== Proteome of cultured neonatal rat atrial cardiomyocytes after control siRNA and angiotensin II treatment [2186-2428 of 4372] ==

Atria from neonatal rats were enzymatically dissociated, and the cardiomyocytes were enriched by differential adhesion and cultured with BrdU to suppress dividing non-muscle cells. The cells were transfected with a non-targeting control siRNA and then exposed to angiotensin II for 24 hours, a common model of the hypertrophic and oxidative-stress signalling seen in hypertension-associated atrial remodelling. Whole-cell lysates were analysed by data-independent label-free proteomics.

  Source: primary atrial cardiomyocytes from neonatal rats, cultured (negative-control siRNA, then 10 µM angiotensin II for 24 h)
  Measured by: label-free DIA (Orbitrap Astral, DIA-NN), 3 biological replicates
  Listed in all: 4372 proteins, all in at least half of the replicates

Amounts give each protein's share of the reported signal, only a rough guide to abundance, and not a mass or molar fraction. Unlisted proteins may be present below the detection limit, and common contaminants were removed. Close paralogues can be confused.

Polr1d: 48 ppm; Gmfb: 48 ppm; Efr3a: 48 ppm; Arfgap1: 48 ppm; Ehd2: 48 ppm; Sars1: 48 ppm; Ppm1k: 48 ppm; Ilk: 48 ppm; Timm10b: 48 ppm.
Col6a2: 48 ppm; Upp1: 48 ppm; Metap2: 48 ppm; Htatsf1: 48 ppm; Ppih: 48 ppm; Smarcd1: 48 ppm; Lyrm4: 48 ppm; Ap1g1: 48 ppm; Trak1: 48 ppm.
Gfm2: 48 ppm; Zmpste24: 48 ppm; Mapk14: 47 ppm; Isoc2a: 47 ppm; Usp14: 47 ppm; Abcd3: 47 ppm; Dera: 47 ppm; Uqcc1: 47 ppm; Ap3b1: 47 ppm.
Hpdl: 47 ppm; Larp7: 47 ppm; Gcn1: 47 ppm; Cmas: 47 ppm; Vta1: 47 ppm; Arhgef17: 47 ppm; Tmem201: 47 ppm; Sec16a: 47 ppm; Hmg20a: 47 ppm.
Lrrc8c: 47 ppm; Babam1: 47 ppm; Lcn2: 47 ppm; Mat2a: 47 ppm; Cstf1: 47 ppm; Gpx8: 47 ppm; Mprip: 47 ppm; Srp54: 47 ppm; Dab2: 47 ppm.
Larp4b: 47 ppm; Pithd1: 47 ppm; Dyrk1a: 47 ppm; Smarcd3: 47 ppm; Tymp: 47 ppm; Marchf5: 47 ppm; Plcd3: 47 ppm; Polr2j: 47 ppm; Bpnt1: 47 ppm.
Aimp2: 47 ppm; Prpf38a: 47 ppm; Mfsd10: 47 ppm; Lsm1: 46 ppm; Hras: 46 ppm; Acat2: 46 ppm; Fbn1: 46 ppm; Agpat4: 46 ppm; Abhd16a: 46 ppm.
Dhrs7b: 46 ppm; Maip1: 46 ppm; Mrc2: 46 ppm; Anpep: 46 ppm; Dnm3: 46 ppm; Usp7: 46 ppm; Polr2i: 46 ppm; Uqcc3: 46 ppm; Snx12: 46 ppm.
Sf3b4: 46 ppm; Podxl: 46 ppm; Emc3: 46 ppm; Lman2l: 46 ppm; Hip1: 46 ppm; Abhd6: 46 ppm; Cse1l: 46 ppm; Cdv3: 46 ppm; Ubxn4: 45 ppm.
Mad1l1: 45 ppm; Zfpl1: 45 ppm; Dnlz: 45 ppm; Tram1: 45 ppm; Mrpl33: 45 ppm; Ncoa5: 45 ppm; Wdr5: 45 ppm; Rai14: 45 ppm; Me3: 45 ppm.
Nudt9: 45 ppm; Gspt1: 45 ppm; Dpf2: 45 ppm; Ola1: 45 ppm; Gss: 45 ppm; Cops6: 45 ppm; Bzw2: 45 ppm; Itga9: 45 ppm; Recql: 45 ppm.
Chp1: 45 ppm; Gmps: 45 ppm; Rbm12: 45 ppm; Golga5: 45 ppm; Snx5: 45 ppm; Sh3gl1: 45 ppm; Crk: 44 ppm; Aldoc: 44 ppm; Selenof: 44 ppm.
Thoc2: 44 ppm; Cdc73: 44 ppm; Limch1: 44 ppm; Srsf4: 44 ppm; Enpp4: 44 ppm; Pak2: 44 ppm; Cgnl1: 44 ppm; Sart3: 44 ppm; Gnaq: 44 ppm.
Cst3: 44 ppm; Hpcal1: 44 ppm; Map2k1: 44 ppm; Pds5a: 44 ppm; Vars2: 44 ppm; Atrx: 44 ppm; Pnp: 44 ppm; Sacs: 44 ppm; Nme3: 44 ppm.
Snap23: 44 ppm; Cops8: 44 ppm; Eif3k: 44 ppm; Trim56: 44 ppm; Ube2d3: 44 ppm; Zcchc8: 44 ppm; Mrps21: 44 ppm; Dbnl: 44 ppm; Ptms: 44 ppm.
Vamp5: 44 ppm; Rras2: 44 ppm; Cdipt: 44 ppm; Cers2: 44 ppm; Mat2b: 43 ppm; Fat1: 43 ppm; Csnk1d: 43 ppm; Oxa1l: 43 ppm; Gpd1l: 43 ppm.
Ndufaf6: 43 ppm; Vrk1: 43 ppm; Smarcc1: 43 ppm; Ldlr: 43 ppm; Specc1: 43 ppm; Drap1: 43 ppm; Triap1: 43 ppm; Cacybp: 43 ppm; Thoc1: 43 ppm.
Cpne8: 43 ppm; Ubqln1: 43 ppm; Chchd10: 43 ppm; Jagn1: 43 ppm; Irf2bp2: 43 ppm; Mxra7: 43 ppm; Stim1: 43 ppm; Gpd2: 43 ppm; Polr2h: 43 ppm.
Pm20d1: 43 ppm; Psmd9: 43 ppm; P3h4: 43 ppm; Ttgn1: 43 ppm; Acsl5: 43 ppm; Cryz: 43 ppm; Mtap: 43 ppm; Rabl6: 43 ppm; Ppt2: 43 ppm.
Mrpl28: 43 ppm; Pvr: 43 ppm; Lamb3: 43 ppm; Uap1: 42 ppm; Chchd7: 42 ppm; Scrib: 42 ppm; Aldh1l2: 42 ppm; Ahctf1: 42 ppm; Tmed5: 42 ppm.
Minpp1: 42 ppm; Ppil1: 42 ppm; Mrto4: 42 ppm; Ncln: 42 ppm; Stom: 42 ppm; Adk: 42 ppm; Tor3a: 42 ppm; Rprd1b: 42 ppm; Pcolce: 42 ppm.
Sumf2: 42 ppm; Kpna2: 42 ppm; Nup35: 42 ppm; Jund: 42 ppm; Agps: 42 ppm; Hrc: 42 ppm; Rab5c: 42 ppm; Pycr3: 42 ppm; Bzw1: 42 ppm.
Cars1: 42 ppm; Rbm26: 42 ppm; Hscb: 42 ppm; Ppp3ca: 42 ppm; Pfkl: 42 ppm; Pbrm1: 42 ppm; Anxa7: 42 ppm; Gpx4: 42 ppm; Romo1: 42 ppm.
Trip11: 42 ppm; Ccdc12: 41 ppm; Nit1: 41 ppm; Arid1a: 41 ppm; Pgp: 41 ppm; Sirpa: 41 ppm; Epn1: 41 ppm; Lims1: 41 ppm; Copz1: 41 ppm.
Vti1b: 41 ppm; Kdelr1: 41 ppm; Ddx42: 41 ppm; Ephx1: 41 ppm; Pacsin2: 41 ppm; Sf3b5: 41 ppm; Cops4: 41 ppm; Eng: 41 ppm; Sfrp1: 41 ppm.
Trnt1: 41 ppm; Zc3h14: 41 ppm; Ipo5: 41 ppm; Zfp326: 41 ppm; Ndufaf7: 41 ppm; Zc3h13: 41 ppm; Snx4: 41 ppm; Parp3: 41 ppm; Yipf4: 41 ppm.
Fam185a: 41 ppm; Acacb: 41 ppm; Fam114a1: 41 ppm; Slc16a3: 41 ppm; Vamp3: 41 ppm; Strn4: 41 ppm; Zc3h18: 41 ppm; Pogz: 41 ppm; Mfap1al1: 41 ppm.